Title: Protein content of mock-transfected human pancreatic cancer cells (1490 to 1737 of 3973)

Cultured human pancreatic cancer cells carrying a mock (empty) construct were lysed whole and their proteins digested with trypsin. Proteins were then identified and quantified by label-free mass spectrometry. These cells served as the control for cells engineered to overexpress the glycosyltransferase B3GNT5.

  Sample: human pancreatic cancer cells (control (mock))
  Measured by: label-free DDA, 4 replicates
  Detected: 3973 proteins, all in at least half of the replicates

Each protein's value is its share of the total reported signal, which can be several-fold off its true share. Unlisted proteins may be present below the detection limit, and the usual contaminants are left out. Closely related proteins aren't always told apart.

TMEM70 (Transmembrane protein 70, mitochondrial) [Q9BUB7]: 82 ppm; EXOSC7 (Exosome complex component RRP42) [Q15024]: 82 ppm; YLPM1 (YLP motif-containing protein 1) [P49750]: 82 ppm; GOPC (Golgi-associated PDZ and coiled-coil motif-containing protein) [Q9HD26]: 82 ppm; SRPRB (Signal recognition particle receptor subunit beta) [Q9Y5M8]: 82 ppm; CD276 (CD276 antigen) [Q5ZPR3]: 82 ppm; DCXR (L-xylulose reductase) [Q7Z4W1]: 82 ppm; SRSF6 (Serine/arginine-rich splicing factor 6) [Q13247]: 82 ppm; PDPR (Pyruvate dehydrogenase phosphatase regulatory subunit, mitochondrial) [Q8NCN5]: 82 ppm; STAU1 (Double-stranded RNA-binding protein Staufen homolog 1) [O95793]: 81 ppm; NGDN (Neuroguidin) [Q8NEJ9]: 81 ppm; SYPL1 (Synaptophysin-like protein 1) [Q16563]: 81 ppm; D2HGDH (D-2-hydroxyglutarate dehydrogenase, mitochondrial) [Q8N465]: 81 ppm; AKR1B1 (Aldo-keto reductase family 1 member B1) [P15121]: 81 ppm; AAAS (Aladin) [Q9NRG9]: 81 ppm; RBBP6 (E3 ubiquitin-protein ligase RBBP6) [Q7Z6E9]: 81 ppm; NDUFB9 (NADH dehydrogenase [ubiquinone] 1 beta subcomplex subunit 9) [Q9Y6M9]: 81 ppm; UFSP2 (Ufm1-specific protease 2) [Q9NUQ7]: 81 ppm; DHRS4 (Dehydrogenase/reductase SDR family member 4) [Q9BTZ2]: 81 ppm; PHF14 (PHD finger protein 14) [O94880]: 80 ppm; SOD1 (Superoxide dismutase [Cu-Zn]) [P00441]: 80 ppm.
PSMD6 (26S proteasome non-ATPase regulatory subunit 6) [Q15008]: 80 ppm; NUP188 (Nucleoporin NUP188) [Q5SRE5]: 80 ppm; MMAB (Corrinoid adenosyltransferase MMAB) [Q96EY8]: 80 ppm; IGF2BP2 (Insulin-like growth factor 2 mRNA-binding protein 2) [Q9Y6M1]: 80 ppm; OXA1L (Mitochondrial inner membrane protein OXA1L) [Q15070]: 80 ppm; MAT2A (S-adenosylmethionine synthase isoform type-2) [P31153]: 80 ppm; SCO1 (Protein SCO1 homolog, mitochondrial) [O75880]: 80 ppm; ADGRE5 (Adhesion G protein-coupled receptor E5) [P48960]: 80 ppm; SLC2A1 (Solute carrier family 2, facilitated glucose transporter member 1) [P11166]: 80 ppm; NAALAD2 (N-acetylated-alpha-linked acidic dipeptidase 2) [Q9Y3Q0]: 80 ppm; MTPAP (Poly(A) RNA polymerase, mitochondrial) [Q9NVV4]: 79 ppm; ZNF687 (Zinc finger protein 687) [Q8N1G0]: 79 ppm; SMPD4 (Sphingomyelin phosphodiesterase 4) [Q9NXE4]: 79 ppm; MTO1 (5-taurinomethyluridine-[tRNA] synthase subunit MTO1, mitochondrial) [Q9Y2Z2]: 79 ppm; GAA (Lysosomal alpha-glucosidase) [P10253]: 78 ppm; AFF4 (AF4/FMR2 family member 4) [Q9UHB7]: 78 ppm; MBLAC2 (Acyl-coenzyme A thioesterase MBLAC2) [Q68D91]: 78 ppm; RAB2A (Ras-related protein Rab-2A) [P61019]: 78 ppm; HLTF (Helicase-like transcription factor) [Q14527]: 78 ppm; FAM98A (Protein FAM98A) [Q8NCA5]: 78 ppm; CHID1 (Chitinase domain-containing protein 1) [Q9BWS9]: 78 ppm.
ALDH4A1 (Delta-1-pyrroline-5-carboxylate dehydrogenase, mitochondrial) [P30038]: 78 ppm; RPRD1A (Regulation of nuclear pre-mRNA domain-containing protein 1A) [Q96P16]: 78 ppm; SAP18 (Histone deacetylase complex subunit SAP18) [O00422]: 78 ppm; AQR (RNA helicase aquarius) [O60306]: 78 ppm; AP2S1 (AP-2 complex subunit sigma) [P53680]: 78 ppm; GUSB (Beta-glucuronidase) [P08236]: 78 ppm; MPP2 (MAGUK p55 subfamily member 2) [Q14168]: 78 ppm; NAMPT (Nicotinamide phosphoribosyltransferase) [P43490]: 77 ppm; STAG1 (Cohesin subunit SA-1) [Q8WVM7]: 77 ppm; HDGFL2 (Hepatoma-derived growth factor-related protein 2) [Q7Z4V5]: 77 ppm; RFC2 (Replication factor C subunit 2) [P35250]: 77 ppm; PPIE (Peptidyl-prolyl cis-trans isomerase E) [Q9UNP9]: 77 ppm; SRP9 (Signal recognition particle 9 kDa protein) [P49458]: 77 ppm; ELOVL5 (Very long chain fatty acid elongase 5) [Q9NYP7]: 76 ppm; HCCS (Holocytochrome c-type synthase) [P53701]: 76 ppm; PLGRKT (Plasminogen receptor (KT)) [Q9HBL7]: 76 ppm; SEC13 (Protein SEC13 homolog) [P55735]: 76 ppm; EIF2AK2 (Interferon-induced, double-stranded RNA-activated protein kinase) [P19525]: 76 ppm; THBS1 (Thrombospondin-1) [P07996]: 76 ppm; NCAM2 (Neural cell adhesion molecule 2) [O15394]: 76 ppm; CDK1 (Cyclin-dependent kinase 1) [P06493]: 76 ppm.
NDUFB3 (NADH dehydrogenase [ubiquinone] 1 beta subcomplex subunit 3) [O43676]: 76 ppm; RHEB (GTP-binding protein Rheb) [Q15382]: 76 ppm; MTERF4 (Transcription termination factor 4, mitochondrial) [Q7Z6M4]: 76 ppm; CHORDC1 (Cysteine and histidine-rich domain-containing protein 1) [Q9UHD1]: 76 ppm; SCFD1 (Sec1 family domain-containing protein 1) [Q8WVM8]: 76 ppm; TRIM25 (E3 ubiquitin/ISG15 ligase TRIM25) [Q14258]: 75 ppm; KYAT3 (Kynurenine--oxoglutarate transaminase 3) [Q6YP21]: 75 ppm; TPD52L2 (Tumor protein D54) [O43399]: 75 ppm; PSMD13 (26S proteasome non-ATPase regulatory subunit 13) [Q9UNM6]: 75 ppm; ZMYND8 (MYND-type zinc finger-containing chromatin reader ZMYND8) [Q9ULU4]: 75 ppm; LMOD1 (Leiomodin-1) [P29536]: 75 ppm; NDC1 (Nucleoporin NDC1) [Q9BTX1]: 75 ppm; AKAP17A (A-kinase anchor protein 17A) [Q02040]: 75 ppm; MPRIP (Myosin phosphatase Rho-interacting protein) [Q6WCQ1]: 75 ppm; BAZ2A (Bromodomain adjacent to zinc finger domain protein 2A) [Q9UIF9]: 74 ppm; NME3 (Nucleoside diphosphate kinase 3) [Q13232]: 74 ppm; RARS2 (Probable arginine--tRNA ligase, mitochondrial) [Q5T160]: 74 ppm; OSBPL8 (Oxysterol-binding protein-related protein 8) [Q9BZF1]: 74 ppm; PITPNB (Phosphatidylinositol transfer protein beta isoform) [P48739]: 74 ppm; EML4 (Echinoderm microtubule-associated protein-like 4) [Q9HC35]: 74 ppm; CBX1 (Chromobox protein homolog 1) [P83916]: 74 ppm.
TAPBP (Tapasin) [O15533]: 74 ppm; MIEF1 (Mitochondrial dynamics protein MIEF1) [Q9NQG6]: 74 ppm; HDAC2 (Histone deacetylase 2) [Q92769]: 74 ppm; ACAA1 (3-ketoacyl-CoA thiolase, peroxisomal) [P09110]: 74 ppm; URB1 (Nucleolar pre-ribosomal-associated protein 1) [O60287]: 74 ppm; IBA57 (Iron-sulfur cluster assembly factor IBA57, mitochondrial) [Q5T440]: 74 ppm; CAPRIN1 (Caprin-1) [Q14444]: 73 ppm; RPL38 (Large ribosomal subunit protein eL38) [P63173]: 73 ppm; NUDT21 (Cleavage and polyadenylation specificity factor subunit 5) [O43809]: 73 ppm; SAMHD1 (Deoxynucleoside triphosphate triphosphohydrolase SAMHD1) [Q9Y3Z3]: 73 ppm; ALG2 (Alpha-1,3/1,6-mannosyltransferase ALG2) [Q9H553]: 73 ppm; HARS2 (Histidine--tRNA ligase, mitochondrial) [P49590]: 73 ppm; LIMA1 (LIM domain and actin-binding protein 1) [Q9UHB6]: 73 ppm; ALDH5A1 (Succinate-semialdehyde dehydrogenase, mitochondrial) [P51649]: 73 ppm; CORO1B (Coronin-1B) [Q9BR76]: 73 ppm; CLIC4 (Chloride intracellular channel protein 4) [Q9Y696]: 73 ppm; UMPS (Uridine 5'-monophosphate synthase) [P11172]: 73 ppm; NUDT19 (Acyl-coenzyme A diphosphatase NUDT19) [A8MXV4]: 73 ppm; PAK1IP1 (p21-activated protein kinase-interacting protein 1) [Q9NWT1]: 73 ppm; VPS33A (Vacuolar protein sorting-associated protein 33A) [Q96AX1]: 73 ppm; SVIL (Supervillin) [O95425]: 73 ppm.
GTF3C4 (General transcription factor 3C polypeptide 4) [Q9UKN8]: 72 ppm; SLC39A14 (Metal cation symporter ZIP14) [Q15043]: 72 ppm; TXNRD1 (Thioredoxin reductase 1, cytoplasmic) [Q16881]: 72 ppm; TIMM21 (Mitochondrial import inner membrane translocase subunit Tim21) [Q9BVV7]: 72 ppm; SRSF8 (Serine/arginine-rich splicing factor 8) [Q9BRL6]: 72 ppm; IST1 (IST1 homolog) [P53990]: 72 ppm; G3BP2 (Ras GTPase-activating protein-binding protein 2) [Q9UN86]: 72 ppm; TMED3 (Transmembrane emp24 domain-containing protein 3) [Q9Y3Q3]: 72 ppm; AASS (Alpha-aminoadipic semialdehyde synthase, mitochondrial) [Q9UDR5]: 72 ppm; MRPL18 (Large ribosomal subunit protein uL18m) [Q9H0U6]: 72 ppm; EIF3I (Eukaryotic translation initiation factor 3 subunit I) [Q13347]: 72 ppm; NOC4L (Nucleolar complex protein 4 homolog) [Q9BVI4]: 72 ppm; U2AF1 (Splicing factor U2AF 35 kDa subunit) [Q01081]: 72 ppm; COPG1 (Coatomer subunit gamma-1) [Q9Y678]: 72 ppm; UHRF1 (E3 ubiquitin-protein ligase UHRF1) [Q96T88]: 72 ppm; LAS1L (Ribosomal biogenesis protein LAS1L) [Q9Y4W2]: 72 ppm; EIF5 (Eukaryotic translation initiation factor 5) [P55010]: 72 ppm; PRCP (Lysosomal Pro-X carboxypeptidase) [P42785]: 72 ppm; CLCN7 (H(+)/Cl(-) exchange transporter 7) [P51798]: 72 ppm; COPS5 (COP9 signalosome complex subunit 5) [Q92905]: 72 ppm; NECTIN2 (Nectin-2) [Q92692]: 71 ppm.
AP3B1 (AP-3 complex subunit beta-1) [O00203]: 71 ppm; RPS24 (Small ribosomal subunit protein eS24) [P62847]: 71 ppm; PUM3 (Pumilio homolog 3) [Q15397]: 71 ppm; TRUB1 (Pseudouridylate synthase TRUB1) [Q8WWH5]: 71 ppm; SLC39A7 (Zinc transporter SLC39A7) [Q92504]: 71 ppm; UBAC2 (Ubiquitin-associated domain-containing protein 2) [Q8NBM4]: 71 ppm; GTPBP1 (GTP-binding protein 1) [O00178]: 71 ppm; UBE2L3 (Ubiquitin-conjugating enzyme E2 L3) [P68036]: 71 ppm; ACP2 (Lysosomal acid phosphatase) [P11117]: 71 ppm; ARMCX2 (Armadillo repeat-containing X-linked protein 2) [Q7L311]: 71 ppm; C4A (Complement C4-A) [P0C0L4]: 70 ppm; FADS1 (Acyl-CoA (8-3)-desaturase) [O60427]: 70 ppm; CD47 (Leukocyte surface antigen CD47) [Q08722]: 70 ppm; PSMB7 (Proteasome subunit beta type-7) [Q99436]: 70 ppm; CISD2 (CDGSH iron-sulfur domain-containing protein 2) [Q8N5K1]: 70 ppm; GSTZ1 (Maleylacetoacetate isomerase) [O43708]: 70 ppm; LPCAT3 (Lysophospholipid acyltransferase 5) [Q6P1A2]: 70 ppm; RTF1 (RNA polymerase-associated protein RTF1 homolog) [Q92541]: 70 ppm; RETSAT (All-trans-retinol 13,14-reductase) [Q6NUM9]: 70 ppm; LYN (Tyrosine-protein kinase Lyn) [P07948]: 70 ppm; CLIP1 (CAP-Gly domain-containing linker protein 1) [P30622]: 70 ppm.
SUOX (Sulfite oxidase, mitochondrial) [P51687]: 70 ppm; CPSF7 (Cleavage and polyadenylation specificity factor subunit 7) [Q8N684]: 70 ppm; TMEM131 (Transmembrane protein 131) [Q92545]: 70 ppm; TCF20 (Transcription factor 20) [Q9UGU0]: 70 ppm; PPIC (Peptidyl-prolyl cis-trans isomerase C) [P45877]: 70 ppm; TM9SF1 (Transmembrane 9 superfamily member 1) [O15321]: 69 ppm; TPX2 (Targeting protein for Xklp2) [Q9ULW0]: 69 ppm; TMEM165 (Putative divalent cation/proton antiporter TMEM165) [Q9HC07]: 69 ppm; THEM6 (Protein THEM6) [Q8WUY1]: 69 ppm; NDUFA7 (NADH dehydrogenase [ubiquinone] 1 alpha subcomplex subunit 7) [O95182]: 69 ppm; PPP1CA (Serine/threonine-protein phosphatase PP1-alpha catalytic subunit) [P62136]: 69 ppm; CSTB (Cystatin-B) [P04080]: 69 ppm; SEPTIN7 (Septin-7) [Q16181]: 69 ppm; FSCN1 (Fascin) [Q16658]: 69 ppm; DYNC1I2 (Cytoplasmic dynein 1 intermediate chain 2) [Q13409]: 68 ppm; LRBA (Lipopolysaccharide-responsive and beige-like anchor protein) [P50851]: 68 ppm; RMDN1 (Regulator of microtubule dynamics protein 1) [Q96DB5]: 68 ppm; WTAP (Pre-mRNA-splicing regulator WTAP) [Q15007]: 68 ppm; TPP1 (Tripeptidyl-peptidase 1) [O14773]: 68 ppm; GTPBP8 (GTP-binding protein 8) [Q8N3Z3]: 68 ppm; ZFHX4 (Zinc finger homeobox protein 4) [Q86UP3]: 68 ppm.
NOM1 (Nucleolar MIF4G domain-containing protein 1) [Q5C9Z4]: 68 ppm; MAGED2 (Melanoma-associated antigen D2) [Q9UNF1]: 68 ppm; TRABD (TraB domain-containing protein) [Q9H4I3]: 68 ppm; DOCK7 (Dedicator of cytokinesis protein 7) [Q96N67]: 68 ppm; CWC15 (Spliceosome-associated protein CWC15 homolog) [Q9P013]: 68 ppm; UCHL5 (Ubiquitin carboxyl-terminal hydrolase isozyme L5) [Q9Y5K5]: 68 ppm; MTIF2 (Translation initiation factor IF-2, mitochondrial) [P46199]: 67 ppm; YWHAH (14-3-3 protein eta) [Q04917]: 67 ppm; LEO1 (RNA polymerase-associated protein LEO1) [Q8WVC0]: 67 ppm; LUC7L2 (Putative RNA-binding protein Luc7-like 2) [Q9Y383]: 67 ppm; SPG7 (Mitochondrial inner membrane m-AAA protease component paraplegin) [Q9UQ90]: 67 ppm; QARS1 (Glutamine--tRNA ligase) [P47897]: 67 ppm; DDX39B (Spliceosome RNA helicase DDX39B) [Q13838]: 67 ppm; NDUFS7 (NADH dehydrogenase [ubiquinone] iron-sulfur protein 7, mitochondrial) [O75251]: 66 ppm; VAT1 (Synaptic vesicle membrane protein VAT-1 homolog) [Q99536]: 66 ppm; TMED5 (Transmembrane emp24 domain-containing protein 5) [Q9Y3A6]: 66 ppm; NUCB1 (Nucleobindin-1) [Q02818]: 66 ppm; PFAS (Phosphoribosylformylglycinamidine synthase) [O15067]: 66 ppm; PCCA (Propionyl-CoA carboxylase alpha chain, mitochondrial) [P05165]: 66 ppm; EIF3H (Eukaryotic translation initiation factor 3 subunit H) [O15372]: 66 ppm; GGCX (Vitamin K-dependent gamma-carboxylase) [P38435]: 66 ppm.
SPRYD4 (SPRY domain-containing protein 4) [Q8WW59]: 66 ppm; TUBB6 (Tubulin beta-6 chain) [Q9BUF5]: 66 ppm; WDR82 (WD repeat-containing protein 82) [Q6UXN9]: 66 ppm; NELFCD (Negative elongation factor C/D) [Q8IXH7]: 66 ppm; PLIN3 (Perilipin-3) [O60664]: 66 ppm; INPPL1 (Phosphatidylinositol 3,4,5-trisphosphate 5-phosphatase 2) [O15357]: 65 ppm; YBX1 (Y-box-binding protein 1) [P67809]: 65 ppm; KIDINS220 (Kinase D-interacting substrate of 220 kDa) [Q9ULH0]: 65 ppm; SPTBN2 (Spectrin beta chain, non-erythrocytic 2) [O15020]: 65 ppm; DHTKD1 (2-oxoadipate dehydrogenase complex component E1) [Q96HY7]: 65 ppm; TFG (Protein TFG) [Q92734]: 65 ppm; MAIP1 (m-AAA protease-interacting protein 1, mitochondrial) [Q8WWC4]: 65 ppm; ABCB10 (ATP-binding cassette sub-family B member 10, mitochondrial) [Q9NRK6]: 65 ppm; LUC7L3 (Luc7-like protein 3) [O95232]: 65 ppm; RNF213 (E3 ubiquitin-protein ligase RNF213) [Q63HN8]: 65 ppm; APOOL (MICOS complex subunit MIC27) [Q6UXV4]: 65 ppm; RIPK1 (Receptor-interacting serine/threonine-protein kinase 1) [Q13546]: 65 ppm; ZC3H18 (Zinc finger CCCH domain-containing protein 18) [Q86VM9]: 65 ppm; SORD (Sorbitol dehydrogenase) [Q00796]: 64 ppm; DNAJC1 (DnaJ homolog subfamily C member 1) [Q96KC8]: 64 ppm; ACTR2 (Actin-related protein 2) [P61160]: 64 ppm.
TMF1 (TATA element modulatory factor) [P82094]: 64 ppm; TFB2M (Dimethyladenosine transferase 2, mitochondrial) [Q9H5Q4]: 64 ppm; GRB2 (Growth factor receptor-bound protein 2) [P62993]: 64 ppm; UBE2M (NEDD8-conjugating enzyme Ubc12) [P61081]: 64 ppm; SOAT1 (Sterol O-acyltransferase 1) [P35610]: 64 ppm; APOBEC3B (DNA dC->dU-editing enzyme APOBEC-3B) [Q9UH17]: 64 ppm; INTS3 (Integrator complex subunit 3) [Q68E01]: 64 ppm; TXNRD2 (Thioredoxin reductase 2, mitochondrial) [Q9NNW7]: 64 ppm; THOC5 (THO complex subunit 5) [Q13769]: 63 ppm; RANBP1 (Ran-specific GTPase-activating protein) [P43487]: 63 ppm; TUBGCP2 (Gamma-tubulin complex component 2) [Q9BSJ2]: 63 ppm; ERLIN1 (Erlin-1) [O75477]: 63 ppm; MRPL53 (Large ribosomal subunit protein mL53) [Q96EL3]: 63 ppm; MTA3 (Metastasis-associated protein MTA3) [Q9BTC8]: 63 ppm; B4GALT1 (Beta-1,4-galactosyltransferase 1) [P15291]: 63 ppm; CTSB (Cathepsin B) [P07858]: 63 ppm; NPC1 (NPC intracellular cholesterol transporter 1) [O15118]: 63 ppm; FIP1L1 (Pre-mRNA 3'-end-processing factor FIP1) [Q6UN15]: 63 ppm; RBM3 (RNA-binding protein 3) [P98179]: 63 ppm; CTNNBL1 (Beta-catenin-like protein 1) [Q8WYA6]: 63 ppm; INTS13 (Integrator complex subunit 13) [Q9NVM9]: 63 ppm.
CTSC (Dipeptidyl peptidase 1) [P53634]: 63 ppm; DSTN (Destrin) [P60981]: 63 ppm; SMC5 (Structural maintenance of chromosomes protein 5) [Q8IY18]: 63 ppm; UTP3 (Something about silencing protein 10) [Q9NQZ2]: 62 ppm; SPAST (Spastin) [Q9UBP0]: 62 ppm; ARPC1B (Actin-related protein 2/3 complex subunit 1B) [O15143]: 62 ppm; MLYCD (Malonyl-CoA decarboxylase, mitochondrial) [O95822]: 62 ppm; ACAD8 (Isobutyryl-CoA dehydrogenase, mitochondrial) [Q9UKU7]: 62 ppm; NHP2 (H/ACA ribonucleoprotein complex subunit 2) [Q9NX24]: 62 ppm; LYAR (Cell growth-regulating nucleolar protein) [Q9NX58]: 62 ppm; ATL3 (Atlastin-3) [Q6DD88]: 62 ppm; MAP1B (Microtubule-associated protein 1B) [P46821]: 62 ppm; TXLNA (Alpha-taxilin) [P40222]: 62 ppm; CTR9 (RNA polymerase-associated protein CTR9 homolog) [Q6PD62]: 62 ppm; MRPL27 (Large ribosomal subunit protein bL27m) [Q9P0M9]: 61 ppm; PRR14L (Protein PRR14L) [Q5THK1]: 61 ppm; LTA4H (Leukotriene A-4 hydrolase) [P09960]: 61 ppm.